**LOC100777962 Biotin carboxyl carrier protein of acetyl-CoA carboxylase, Glycine max [C6TK92]**

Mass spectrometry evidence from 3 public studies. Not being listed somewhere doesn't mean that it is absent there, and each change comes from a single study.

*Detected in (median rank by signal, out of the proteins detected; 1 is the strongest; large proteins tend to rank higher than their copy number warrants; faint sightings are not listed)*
* seed	rank 2200 of 3500 (1 study)
* root	rank 3700 of 5500 (1 study)
* leaf	rank 4800 of 7200 (1 study)